== Os01g0125800 – 66 kDa stress protein, Oryza sativa ==

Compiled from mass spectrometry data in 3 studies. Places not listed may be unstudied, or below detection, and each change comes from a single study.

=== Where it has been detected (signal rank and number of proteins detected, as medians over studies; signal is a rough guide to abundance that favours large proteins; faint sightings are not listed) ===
- seed — no. 1200 of 6000 (1 study)
- leaf — no. 1600 of 7700 (2 studies, 1400 to 1900)
- cultured cells — no. 1000 of 1900 (1 study)